Putative protease Do-like 14 (DEGP14), Arabidopsis thaliana [Q3E6S8]

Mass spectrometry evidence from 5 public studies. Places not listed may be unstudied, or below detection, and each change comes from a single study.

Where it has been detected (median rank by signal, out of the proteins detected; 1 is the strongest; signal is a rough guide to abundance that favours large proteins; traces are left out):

- mature pollen: #1200 of 3700 (1 study)
- cell suspension culture: #1800 of 4800 (1 study)
- seed: #3900 of 7800 (1 study)

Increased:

- Cvi-0 vs Col-0, imbibed seeds, monosomal fraction, in seeds of Arabidopsis thaliana accession Cvi-0 vs seeds of Arabidopsis thaliana accession Col-0: 5.4x (n=3)
- Cvi-0 vs Col-0, imbibed seeds, polysomal fraction, in seeds of Arabidopsis thaliana accession Cvi-0 vs seeds of Arabidopsis thaliana accession Col-0: 5.7x (n=3)
- lon1-1 mutant vs wild type Col-0, in 8-day-old dark-grown seedlings of Arabidopsis thaliana: quantified only in lon1-1 mutant (n=3)